# TRP1 N-(5'-phosphoribosyl)anthranilate isomerase, Saccharomyces cerevisiae [P00912]

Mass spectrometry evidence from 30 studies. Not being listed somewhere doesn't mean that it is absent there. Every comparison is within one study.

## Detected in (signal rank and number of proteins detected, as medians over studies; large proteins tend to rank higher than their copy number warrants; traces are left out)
colonies [no. 1600 of 2500 (1 study)]
cultured cells [no. 1900 of 3500 (25 studies, middle half 1400 to 2200)]
meiotic cells [no. 1700 of 2600 (1 study)]

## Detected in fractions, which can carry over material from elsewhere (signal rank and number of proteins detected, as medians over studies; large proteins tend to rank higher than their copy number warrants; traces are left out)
cultured cells, soluble fraction [no. 710 of 2700 (1 study)]

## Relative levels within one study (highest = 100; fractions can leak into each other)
fractions of cultured cells: 30 kDa filter retentate 100, 50 kDa filter retentate 55, 100 kDa filter retentate 37

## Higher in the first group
Saccharomyces cerevisiae P1 strain colonies grown 4 days on GMA medium | whi2 deletion vs wild type | 1.6-fold (n=3)
Saccharomyces cerevisiae P1 strain colonies grown 4 days on GMA medium | psr1 psr2 double deletion vs wild type | 1.9-fold (n=3)
Saccharomyces cerevisiae cells | 42 °C for 60 min vs 25 °C, Hsf1-depleted Msn2/4-deleted cells | 5-fold (n=3)
Saccharomyces cerevisiae cells | 37 °C for 60 min vs 25 °C, Hsf1-depleted Msn2/4-deleted cells | 5.3-fold (n=3)
Saccharomyces cerevisiae cells | Hsf1 depletion with Msn2/Msn4 deletion vs wild type, at 37 °C for 60 min | 4.5-fold (n=3)
Saccharomyces cerevisiae anchor-away strain cells | Hsf1 depletion with Msn2/Msn4 deletion vs control strain, at 37 °C for 30 min | 2.1-fold (n=3)
clarified lysate of Saccharomyces cerevisiae BY4742 cells from log-phase culture | desiccated and rehydrated soluble fraction vs total lysate | 1.8-fold (n=3)

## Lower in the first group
Saccharomyces cerevisiae chemostat cultures at dilution rate 0.2 per hour | nitrogen limitation (C/N 30) vs carbon limitation | 1.5-fold (n=2)
Saccharomyces cerevisiae chemostat cultures at dilution rate 0.2 per hour | nitrogen limitation (C/N 50) vs carbon limitation | 1.7-fold (n=2)
Saccharomyces cerevisiae BY4741 cells | 2 h glycerol at 37°C vs glucose, wild type | 1.6-fold (n=4)